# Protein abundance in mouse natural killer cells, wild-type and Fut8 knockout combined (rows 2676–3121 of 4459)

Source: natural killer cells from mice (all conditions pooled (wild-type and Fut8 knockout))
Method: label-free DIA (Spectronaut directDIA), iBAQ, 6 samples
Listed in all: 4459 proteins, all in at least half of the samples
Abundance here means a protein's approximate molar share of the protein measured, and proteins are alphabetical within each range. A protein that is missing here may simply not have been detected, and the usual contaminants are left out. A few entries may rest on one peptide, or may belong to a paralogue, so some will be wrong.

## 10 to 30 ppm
Abhd17b; Actr10; Adar; Agpat3; Agpat4; Ahctf1; Akna; Anapc2; Apoa1; Appl2; Arih2; Armc6; Armc8; Arpc1a; Ascc2; Aspscr1; Asrgl1; Atp11b; Atp8b4; Atrx; Aurkb; B3galt6; B4galt1; Bag2; Bloc1s5; Brk1; Bspry.
Calhm6; Card19; Casp7; Cc2d1a; Ccdc43; Ccz1; Cd3g; Cd96; Cdk7; Cebpz; Cfap36; Chkb; Chsy1; Clp1; Clptm1l; Cmc1; Cmss1; Cnot11; Cnot6l; Cnot8; Cog2; Commd8; Commd9; Coq5; Ctdnep1; Ctdspl2; Cwf19l1.
Cxxc1; Cyb5r1; Cyba; Dbr1; Dctpp1; Ddrgk1; Ddx20; Ddx52; Derpc; Dhodh; Dhx16; Dhx29; Dhx38; Dnaaf5; Dnttip2; Dock5; Dph2; Dvl2; Dync1li2; Edc3; Eea1; Eloa; Elp2; Elp5; Epb41l2; Epn1; Exoc2.
Faah; Fadd; Fam20b; Fbxo4; Fcho1; Fdx2; Flad1; Foxk1; Foxred1; G6pc3; Gbf1; Gca; Gclc; Gfpt2; Ggps1; Gimap6; Gins1; Gins3; Gins4; Gipc1; Glrx2; Glul; Gna11; Gnaq; Gngt2; Gnpat; Gosr1.
Gpr171; Gramd4; Gstk1; Gtf2e2; Gtf3c5; Haao; Hars2; Hdhd3; Hectd1; Hectd3; Hells; Hexim1; Hgh1; Hmbs; Hmg20a; Hras; Hspa13; Htatsf1; Hycc1; Iap; Icam1; Ifi203; Ifrd2; Igf2r; Il12rb1; Il3ra; IntS13.
Ints4; Ints6; Ipcef1; Ipo11; Jagn1; Jund; Kbtbd11; Khnyn; Kifc1; Klhl25; Klrb1f; Klri2; Kras; Lag3; Lamtor4; Lemd2; Lfng; Lin7c; Lmf2; Lrba; Lztfl1; Mad1l1; Man1a2; Marcks; Mblac2; Mccc1; Mccc2.
Mcl1; Mcrip1; Mctp2; Med27; Med30; Mlycd; Mmab; Mmut; Mnat1; Morc3; Mphosph6; Mrgbp; Mrpl10; Mrpl19; Mrpl32; Mrpl46; Mrps2; Mrps25; Mrps31; Mthfs; Mtif2; Mtmr6; Mtnd4; Mtnd5; Myo5a; Naa25; Naa35.
Nab1; Necap1; Nefh; Nfkbia; Nhlrc2; Nhlrc3; Nmd3; Nol10; Nol11; Nol9; Nop14; Nt5dc1; Ntaq1; Ntmt1; Nvl; Oasl1; Ormdl3; Otud6b; Oxa1l; Paox; Pbxip1; Pcid2; Pcif1; Pcyt1a; Pdia5; Pdlim7; Pdxp.
Pex16; Pex19; Pgghg; Pih1d1; Pik3cg; Plekhf1; Pmf1; Pofut2; Poglut3; Ppp2cb; Ppp4r3a; Ppp4r3b; Prkca; Prkch; Prmt3; Prorsd1; Prrc2a; Psen1; Psmb5; Ptges2; Ptpmt1; Pum1; Pus10; Pusl1; Pvrig; Q3TQI7 (Splicing factor C9orf78 homolog); Q8K207 (Uncharacterized protein C1orf21 homolog).
Rab32; Rab3d; Rab43; Rabgap1; Rabgap1l; Ralb; Rasa2; Rbck1; Rbm27; Rcl1; Rex1bd; Rgs14; Riox1; Rnasel; Rnf149; Rnf166; Rnf20; Rps6ka5; Rrp15; Rtf2; Rttn; Samsn1; Sap30; Sars2; Sbf1; Scaf8; Sccpdh.
Scfd2; Sec16a; Sephs2; Sf3b5; Sft2d3; Sgsh; Sh2d5; Slc12a7; Slc1a4; Slc33a1; Slc35b2; Slc38a1; Slc39a7; Slc4a1ap; Slc6a6; Smim11; Sntb2; Sorl1; Sp3; Spc24; Sphk2; Spo11; Sppl2a; Sqle; Srgap2; Srgap3; Stam2.
Stambp; Stk25; Strip1; Stx11; Sugp1; Sun1; Suox; Taco1; Taf10; Tbl1x; Tcirg1; Tdrd3; Tex10; Them6; Timm8b; Tle5; Tmed3; Tmem120a; Tmem163; Tmem165; Tmem171; Tmem256; Tnfaip3; Traf2; Traf3ip3; Trappc12; Trappc6b.
Trex1; Trip11; Trip4; Trmt6; Tspan14; Tubgcp3; Txndc15; Ubac2; Ubash3b; Ube4a; Ubxn4; Ufsp2; Uhrf1; Uros; Usp10; Utp11; Utp14a; Utp4; Utp6; Vcl; Vps18; Vps33a; Vps35l; Vps4a; Vps52; Vrk3; Vwa8.
Washc4; Washc5; Wdr33; Wdr37; Wdr46; Wdr6; Wwp2; Xpnpep3; Yars2; Yipf5; Yy1; Zbtb7a; Zwint.

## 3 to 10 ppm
Acsl3; Ada; Afmid; Akap13; Alg8; Anapc1; Anapc4; Arap3; Ascc1; Aven; Bloc1s2; Carnmt1; Ccdc66; Cd93; Cdk14.
Chpf2; Clybl; Cog3; Cog5; Crtc3; Ctc1; Ctdsp1; Ctr9; Cyria; Dmap1; Dnaaf10; Dnajc17; Eef1a2; Fundc1; Gcsh.
Gm5478; Gpd1l; Gpn3; H2-Q8; Havcr2; Hus1; Itih5; Kif15; Ldlr; Lsg1; Mcat; Mindy3; Mrpl42; Mtfr1l; Mtor.
Ncapg2; Ndc1; Nudt19; Plcl2; Plekhb2; Pop4; Pop7; Ppp1r10; Ppp2r2d; Prkci; Rabep1; Rabggta; Rhbdd1; Riok1; Rnf40.
Rp2; Rprd2; Setd7; Slc2a6; Snip1; Stx17; Surf2; Tefm; Tor1b; Tpk1; Trafd1; Trappc11; Trappc5; Trip10; Ubr2.
Ubxn2a; Vcpkmt; Vps50; Washc2; Wdr44; Wdr55; Wdr89.